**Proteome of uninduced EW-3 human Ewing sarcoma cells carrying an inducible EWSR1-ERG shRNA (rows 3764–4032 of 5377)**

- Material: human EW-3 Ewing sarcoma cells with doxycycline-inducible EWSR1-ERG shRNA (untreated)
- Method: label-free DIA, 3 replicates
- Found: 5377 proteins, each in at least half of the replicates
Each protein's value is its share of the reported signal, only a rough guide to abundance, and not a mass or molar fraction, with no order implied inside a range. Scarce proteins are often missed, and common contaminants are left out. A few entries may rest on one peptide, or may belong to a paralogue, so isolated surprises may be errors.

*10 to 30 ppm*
- Angio-associated migratory cell protein (AAMP) [Q13685]
- ATP-binding cassette sub-family B member 10, mitochondrial (ABCB10) [Q9NRK6]
- Acyl-coenzyme A thioesterase 8 (ACOT8) [O14734]
- Actin, gamma-enteric smooth muscle (ACTG2) [P63267]
- Alpha-actinin-2 (ACTN2) [P35609]
- Acireductone dioxygenase (ADI1) [Q9BV57]
- Ankyrin repeat and SAM domain-containing protein 1A (ANKS1A) [Q92625]
- Anthrax toxin receptor 2 (ANTXR2) [P58335]
- AP-1 complex subunit sigma-1A (AP1S1) [P61966]
- AP-1 complex subunit sigma-2 (AP1S2) [P56377]
- Arfaptin-2 (ARFIP2) [P53365]
- Arginine and glutamate-rich protein 1 (ARGLU1) [Q9NWB6]
- Rho GTPase-activating protein 26 (ARHGAP26) [Q9UNA1]
- Rho guanine nucleotide exchange factor 25 (ARHGEF25) [Q86VW2]
- Protein ARK2N (ARK2N) [Q96B23]
- ADP-ribosylation factor-like protein 2-binding protein (ARL2BP) [Q9Y2Y0]
- ATP synthase F(1) complex subunit delta, mitochondrial (ATP5F1D) [P30049]
- ATP synthase F(0) complex subunit j, mitochondrial (ATP5MJ) [P56378]
- Lipid droplet-regulating VLDL assembly factor AUP1 (AUP1) [Q9Y679]
- Late secretory pathway protein AVL9 homolog (AVL9) [Q8NBF6]
- BAR/IMD domain-containing adapter protein 2 (BAIAP2) [Q9UQB8]
- BBSome complex member BBS1 (BBS1) [Q8NFJ9]
- Apoptosis regulator Bcl-2 (BCL2) [P10415]
- RecQ-like DNA helicase BLM (BLM) [P54132]
- Cell adhesion molecule 2 (CADM2) [Q8N3J6]
- Calcium-binding and coiled-coil domain-containing protein 1 (CALCOCO1) [Q9P1Z2]
- Calcium/calmodulin-dependent protein kinase type 1D (CAMK1D) [Q8IU85]
- Coiled-coil domain-containing protein 43 (CCDC43) [Q96MW1]
- Mitochondrial potassium channel (CCDC51) [Q96ER9]
- CD276 antigen (CD276) [Q5ZPR3]
- CD320 antigen (CD320) [Q9NPF0]
- Leukocyte surface antigen CD47 (CD47) [Q08722]
- Cell division cycle protein 23 homolog (CDC23) [Q9UJX2]
- Ubiquitin-conjugating enzyme E2 R1 (CDC34) [P49427]
- Chromodomain-helicase-DNA-binding protein 8 (CHD8) [Q9HCK8]
- Chromatin accessibility complex protein 1 (CHRAC1) [Q9NRG0]
- CDGSH iron-sulfur domain-containing protein 2 (CISD2) [Q8N5K1]
- H(+)/Cl(-) exchange transporter 3 (CLCN3) [P51790]
- Calmegin (CLGN) [O14967]
- Clathrin light chain B (CLTB) [P09497]
- Connector enhancer of kinase suppressor of ras 2 (CNKSR2) [Q8WXI2]
- CCR4-NOT transcription complex subunit 11 (CNOT11) [Q9UKZ1]
- Conserved oligomeric Golgi complex subunit 5 (COG5) [Q9UP83]
- COMM domain-containing protein 3 (COMMD3) [Q9UBI1]
- Ubiquinone biosynthesis protein COQ9, mitochondrial (COQ9) [O75208]
- Cytochrome c oxidase subunit 7A2-like, mitochondrial (COX7A2L) [O14548]
- Protein cereblon (CRBN) [Q96SW2]
- NADH-cytochrome b5 reductase 1 (CYB5R1) [Q9UHQ9]
- Cytohesin-3 (CYTH3) [O43739]
- DDB1- and CUL4-associated factor 8 (DCAF8) [Q5TAQ9]
- Dynactin subunit 6 (DCTN6) [O00399]
- Triacylglycerol hydrolase DDHD2 (DDHD2) [O94830]
- Disks large-associated protein 4 (DLGAP4) [Q9Y2H0]
- Distal membrane-arm assembly complex protein 1 (DMAC1) [Q96GE9]
- DnaJ homolog subfamily C member 5 (DNAJC5) [Q9H3Z4]
- Desmoglein-2 (DSG2) [Q14126]
- Evolutionarily conserved signaling intermediate in Toll pathway, mitochondrial (ECSIT) [Q9BQ95]
- Egl nine homolog 1 (EGLN1) [Q9GZT9]
- Elongator complex protein 4 (ELP4) [Q96EB1]
- ER membrane protein complex subunit 8 (EMC8) [O43402]
- Ephrin type-A receptor 3 (EPHA3) [P29320]
- Endoplasmic reticulum-Golgi intermediate compartment protein 3 (ERGIC3) [Q9Y282]
- Coagulation factor IX (F9) [P00740]
- Protein FAM118B (FAM118B) [Q9BPY3]
- Protocadherin Fat 1 (FAT1) [Q14517]
- Fibulin-1 (FBLN1) [P23142]
- FERM and PDZ domain-containing protein 3 (FRMPD3) [Q5JV73]
- N-acetylgalactosamine-6-sulfatase (GALNS) [P34059]
- Golgi to ER traffic protein 4 homolog (GET4) [Q7L5D6]
- Growth hormone-inducible transmembrane protein (GHITM) [Q9H3K2]
- DNA replication complex GINS protein SLD5 (GINS4) [Q9BRT9]
- Geminin (GMNN) [O75496]
- Dihydroxyacetone phosphate acyltransferase (GNPAT) [O15228]
- Golgin subfamily A member 5 (GOLGA5) [Q8TBA6]
- Vesicle transport protein GOT1B (GOLT1B) [Q9Y3E0]
- Glycerol-3-phosphate acyltransferase 4 (GPAT4) [Q86UL3]
- Glypican-4 (GPC4) [O75487]
- Glutathione S-transferase kappa 1 (GSTK1) [Q9Y2Q3]
- Histone H3.1t (H3-4) [Q16695]
- Probable E3 ubiquitin-protein ligase HERC1 (HERC1) [Q15751]
- High mobility group protein HMGI-C (HMGA2) [P52926]
- Heat shock 70 kDa protein 13 (HSPA13) [P48723]
- Serine protease HTRA2, mitochondrial (HTRA2) [O43464]
- Interferon-induced protein with tetratricopeptide repeats 5 (IFIT5) [Q13325]
- Interferon-induced transmembrane protein 3 (IFITM3) [Q01628]
- Integrator complex subunit 11 (INTS11) [Q5TA45]
- Integrator complex subunit 14 (INTS14) [Q96SY0]
- Integral membrane protein 2C (ITM2C) [Q9NQX7]
- Katanin p60 ATPase-containing subunit A1 (KATNA1) [O75449]
- E3 ubiquitin-protein ligase KCMF1 (KCMF1) [Q9P0J7]
- Kinesin-like protein KIF15 (KIF15) [Q9NS87]
- Beta-klotho (KLB) [Q86Z14]
- Kinesin light chain 4 (KLC4) [Q9NSK0]
- Kynurenine 3-monooxygenase (KMO) [O15229]
- Ragulator complex protein LAMTOR2 (LAMTOR2) [Q9Y2Q5]
- Putative uncharacterized protein encoded by LINC00479 (LINC00479) [Q96M42]
- Protein LLP homolog (LLPH) [Q9BRT6]
- Leucine-rich repeat-containing protein 57 (LRRC57) [Q8N9N7]
- Large subunit GTPase 1 homolog (LSG1) [Q9H089]
- Macoilin (MACO1) [Q8N5G2]
- E3 ubiquitin-protein transferase MAEA (MAEA) [Q7L5Y9]
- Microtubule-associated protein RP/EB family member 2 (MAPRE2) [Q15555]
- Microtubule-associated serine/threonine-protein kinase 2 (MAST2) [Q6P0Q8]
- Acyl-coenzyme A thioesterase MBLAC2 (MBLAC2) [Q68D91]
- Microfibrillar-associated protein 1 (MFAP1) [P55081]
- Myeloid leukemia factor 2 (MLF2) [Q15773]
- Large ribosomal subunit protein mL53 (MRPL53) [Q96EL3]
- RNA-binding protein Musashi homolog 2 (MSI2) [Q96DH6]
- NADH-ubiquinone oxidoreductase chain 4 (MT-ND4) [P03905]
- Phosphatidylinositol-3-phosphate phosphatase MTMR1 (MTMR1) [Q13613]
- N-alpha-acetyltransferase 30 (NAA30) [Q147X3]
- Alpha-N-acetylgalactosaminidase (NAGA) [P17050]
- Neurocalcin-delta (NCALD) [P61601]
- Nuclear cap-binding protein subunit 3 (NCBP3) [Q53F19]
- Cytoplasmic protein NCK2 (NCK2) [O43639]
- NADH dehydrogenase [ubiquinone] 1 beta subcomplex subunit 7 (NDUFB7) [P17568]
- Neurofilament light polypeptide (NEFL) [P07196]
- NFU1 iron-sulfur cluster scaffold homolog, mitochondrial (NFU1) [Q9UMS0]
- Tumor necrosis factor receptor superfamily member 16 (NGFR) [P08138]
- Histone-lysine N-methyltransferase NSD2 (NSD2) [O96028]
- Nucleobindin-2 (NUCB2) [P80303]
- Origin recognition complex subunit 2 (ORC2) [Q13416]
- Oxysterol-binding protein-related protein 11 (OSBPL11) [Q9BXB4]
- Proteasomal ATPase-associated factor 1 (PAAF1) [Q9BRP4]
- Protein PAXX (PAXX) [Q9BUH6]
- Programmed cell death protein 2-like (PDCD2L) [Q9BRP1]
- Retinal rod rhodopsin-sensitive cGMP 3',5'-cyclic phosphodiesterase subunit delta (PDE6D) [O43924]
- Prefoldin subunit 6 (PFDN6) [O15212]
- 6-phosphofructo-2-kinase/fructose-2,6-bisphosphatase 3 (PFKFB3) [Q16875]
- Phosphorylase b kinase regulatory subunit beta (PHKB) [Q93100]
- Pleckstrin homology-like domain family B member 2 (PHLDB2) [Q86SQ0]
- Phosphatidylinositol 4-kinase type 2-alpha (PI4K2A) [Q9BTU6]
- Type 1 phosphatidylinositol 4,5-bisphosphate 4-phosphatase (PIP4P1) [Q86T03]
- 1-phosphatidylinositol 4,5-bisphosphate phosphodiesterase beta-1 (PLCB1) [Q9NQ66]
- 1-phosphatidylinositol 4,5-bisphosphate phosphodiesterase eta-1 (PLCH1) [Q4KWH8]
- Plexin-A2 (PLXNA2) [O75051]
- Ribonuclease P protein subunit p20 (POP7) [O75817]
- Neurabin-2 (PPP1R9B) [Q96SB3]
- Serine/threonine-protein phosphatase 4 regulatory subunit 3B (PPP4R3B) [Q5MIZ7]
- Pre-mRNA-splicing factor 38B (PRPF38B) [Q5VTL8]
- Receptor-type tyrosine-protein phosphatase epsilon (PTPRE) [P23469]
- Uncharacterized protein FLJ45252 (Q6ZSR9)
- Sulfhydryl oxidase 1 (QSOX1) [O00391]
- Rab11 family-interacting protein 1 (RAB11FIP1) [Q6WKZ4]
- Ras-related protein Rab-44 (RAB44) [Q7Z6P3]
- Ras-related protein Rab-4B (RAB4B) [P61018]
- Ras-related protein Rab-6C (RAB6C) [Q9H0N0]
- Prenylated Rab acceptor protein 1 (RABAC1) [Q9UI14]
- Rab9 effector protein with kelch motifs (RABEPK) [Q7Z6M1]
- Ran-binding protein 10 (RANBP10) [Q6VN20]
- Ras-related protein Rap-2c (RAP2C) [Q9Y3L5]
- DNA endonuclease RBBP8 (RBBP8) [Q99708]
- RAB7A-interacting MON1-CCZ1 complex subunit 1 (RIMOC1) [A6NDU8]
- RING finger protein 214 (RNF214) [Q8ND24]
- Rho-associated protein kinase 1 (ROCK1) [Q13464]
- Reactive oxygen species modulator 1 (ROMO1) [P60602]
- Ribonuclease P protein subunit p25 (RPP25) [Q9BUL9]
- RUN and FYVE domain-containing protein 2 (RUFY2) [Q8WXA3]
- Secernin-3 (SCRN3) [Q0VDG4]
- Signal peptidase complex catalytic subunit SEC11C (SEC11C) [Q9BY50]
- SH3 domain-binding protein 1 (SH3BP1) [Q9Y3L3]
- Paired amphipathic helix protein Sin3b (SIN3B) [O75182]
- Mitochondrial glutamate carrier 1 (SLC25A22) [Q9H936]
- Zinc transporter 7 (SLC30A7) [Q8NEW0]
- Structural maintenance of chromosomes protein 6 (SMC6) [Q96SB8]
- Serine/threonine-protein kinase SMG1 (SMG1) [Q96Q15]
- Nonsense-mediated mRNA decay factor SMG9 (SMG9) [Q9H0W8]
- Smoothelin (SMTN) [P53814]
- Histone-lysine N-methyltransferase SMYD3 (SMYD3) [Q9H7B4]
- U4/U6.U5 small nuclear ribonucleoprotein 27 kDa protein (SNRNP27) [Q8WVK2]
- Superoxide dismutase [Mn], mitochondrial (SOD2) [P04179]
- STARD3 N-terminal-like protein (STARD3NL) [O95772]
- Serine/threonine-protein kinase 38 (STK38) [Q15208]
- Steryl-sulfatase (STS) [P08842]
- Syntaxin-4 (STX4) [Q12846]
- Synaptogyrin-1 (SYNGR1) [O43759]
- KICSTOR complex protein SZT2 (SZT2) [Q5T011]
- TBC1 domain family member 23 (TBC1D23) [Q9NUY8]
- TBC1 domain family member 8B (TBC1D8B) [Q0IIM8]
- Serine/threonine-protein kinase TBK1 (TBK1) [Q9UHD2]
- Tudor and KH domain-containing protein (TDRKH) [Q9Y2W6]
- Transforming growth factor beta-1 proprotein (TGFB1) [P01137]
- THO complex subunit 7 (THOC7) [Q6I9Y2]
- Mitochondrial import inner membrane translocase subunit Tim22 (TIMM22) [Q9Y584]
- Transmembrane emp24 domain-containing protein 4 (TMED4) [Q7Z7H5]
- Transmembrane protein 214 (TMEM214) [Q6NUQ4]
- Toll-interacting protein (TOLLIP) [Q9H0E2]
- Target of Myb1 membrane trafficking protein (TOM1) [O60784]
- TraB domain-containing protein (TRABD) [Q9H4I3]
- Trafficking protein particle complex subunit 8 (TRAPPC8) [Q9Y2L5]
- Zinc finger protein RFP (TRIM27) [P14373]
- E3 ubiquitin-protein ligase TRIM65 (TRIM65) [Q6PJ69]
- tRNA-splicing endonuclease subunit Sen34 (TSEN34) [Q9BSV6]
- TELO2-interacting protein 1 homolog (TTI1) [O43156]
- Protein unc-119 homolog B (UNC119B) [A6NIH7]
- Unhealthy ribosome biogenesis protein 2 homolog (URB2) [Q14146]
- Vitamin K epoxide reductase complex subunit 1 (VKORC1) [Q9BQB6]
- Vacuolar protein sorting-associated protein 33A (VPS33A) [Q96AX1]
- Vacuolar protein sorting-associated protein 8 homolog (VPS8) [Q8N3P4]
- Actin-binding protein WASF2 (WASF2) [Q9Y6W5]
- WD repeat-containing protein 37 (WDR37) [Q9Y2I8]
- WD repeat-containing protein 41 (WDR41) [Q9HAD4]
- WD repeat-containing protein 91 (WDR91) [A4D1P6]
- Serine/threonine-protein kinase WNK1 (WNK1) [Q9H4A3]
- Zinc finger E-box-binding homeobox 2 (ZEB2) [O60315]
- Zinc finger MYM-type protein 4 (ZMYM4) [Q5VZL5]
- Zinc finger HIT domain-containing protein 2 (ZNHIT2) [Q9UHR6]

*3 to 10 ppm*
- Agrin (AGRN) [O00468]
- Proline-rich AKT1 substrate 1 (AKT1S1) [Q96B36]
- Beta-arrestin-2 (ARRB2) [P32121]
- Histone-lysine N-methyltransferase ASH1L (ASH1L) [Q9NR48]
- Cullin-associated NEDD8-dissociated protein 2 (CAND2) [O75155]
- Cyclin-dependent kinase 7 (CDK7) [P50613]
- Threonylcarbamoyladenosine tRNA methylthiotransferase (CDKAL1) [Q5VV42]
- Centrosomal protein of 44 kDa (CEP44) [Q9C0F1]
- Choline/ethanolaminephosphotransferase 1 (CEPT1) [Q9Y6K0]
- Cytosolic iron-sulfur assembly component 2B (CIAO2B) [Q9Y3D0]
- Conserved oligomeric Golgi complex subunit 1 (COG1) [Q8WTW3]
- Conserved oligomeric Golgi complex subunit 8 (COG8) [Q96MW5]
- CTTNBP2 N-terminal-like protein (CTTNBP2NL) [Q9P2B4]
- Cullin-7 (CUL7) [Q14999]
- Acyl-CoA-binding protein (DBI) [P07108]
- mRNA-decapping enzyme 1A (DCP1A) [Q9NPI6]
- Putative ATP-dependent RNA helicase DHX57 (DHX57) [Q6P158]
- Protein DPCD (DPCD) [Q9BVM2]
- Protein C-mannosyl-transferase DPY19L3 (DPY19L3) [Q6ZPD9]
- Protein dpy-30 homolog (DPY30) [Q9C005]
- EH domain-containing protein 3 (EHD3) [Q9NZN3]
- Eukaryotic translation initiation factor 4E type 2 (EIF4E2) [O60573]
- Endoplasmic reticulum membrane protein complex subunit 7 (EMC7) [Q9NPA0]
- Ephrin type-B receptor 4 (EPHB4) [P54760]
- Protein FAM133B (FAM133B) [Q5BKY9]
- L-fucose kinase (FCSK) [Q8N0W3]
- FYVE, RhoGEF and PH domain-containing protein 4 (FGD4) [Q96M96]
- Peptidyl-prolyl cis-trans isomerase FKBP7 (FKBP7) [Q9Y680]
- Glutamyl-tRNA(Gln) amidotransferase subunit B, mitochondrial (GATB) [O75879]
- Integrator complex subunit 4 (INTS4) [Q96HW7]
- Ubiquitin-like protein ISG15 (ISG15) [P05161]
- Integrin alpha-V (ITGAV) [P06756]
- Lysine-specific demethylase 4B (KDM4B) [O94953]
- Mast/stem cell growth factor receptor Kit (KIT) [P10721]
- U6 snRNA-associated Sm-like protein LSm3 (LSM3) [P62310]
- MTOR-associated protein MEAK7 (MEAK7) [Q6P9B6]
- NADH dehydrogenase [ubiquinone] 1 beta subcomplex subunit 1 (NDUFB1) [O75438]
- Nucleoside diphosphate kinase homolog 7 (NME7) [Q9Y5B8]
- Neuroplastin (NPTN) [Q9Y639]
- [Pyruvate dehydrogenase [acetyl-transferring]]-phosphatase 1, mitochondrial (PDP1) [Q9P0J1]
- Peroxisome biogenesis factor 10 (PEX10) [O60683]
- Pleckstrin homology-like domain family B member 1 (PHLDB1) [Q86UU1]
- GPI-anchor transamidase component PIGS (PIGS) [Q96S52]
- Protein kinase C delta type (PRKCD) [Q05655]
- Protein arginine N-methyltransferase 3 (PRMT3) [O60678]
- Paired mesoderm homeobox protein 1 (PRRX1) [P54821]
- Putative peptidyl-tRNA hydrolase PTRHD1 (PTRHD1) [Q6GMV3]
- RAF proto-oncogene serine/threonine-protein kinase (RAF1) [P04049]
- Ribose-5-phosphate isomerase (RPIA) [P49247]
- Protein SCAF11 (SCAF11) [Q99590]
- Translocation protein SEC62 (SEC62) [Q99442]
- Serine incorporator 1 (SERINC1) [Q9NRX5]
- Secreted phosphoprotein 24 (SPP2) [Q13103]
- Signal transducer and activator of transcription 5B (STAT5B) [P51692]
- Polycomb protein SUZ12 (SUZ12) [Q15022]
- TBC1 domain family member 22A (TBC1D22A) [Q8WUA7]
- Transforming growth factor-beta receptor-associated protein 1 (TGFBRAP1) [Q8WUH2]
- tRNA (uracil-5-)-methyltransferase homolog A (TRMT2A) [Q8IZ69]
- WD repeat-containing protein 75 (WDR75) [Q8IWA0]
- WAS/WASL-interacting protein family member 2 (WIPF2) [Q8TF74]
- YTH domain-containing family protein 1 (YTHDF1) [Q9BYJ9]
- Protein zwilch homolog (ZWILCH) [Q9H900]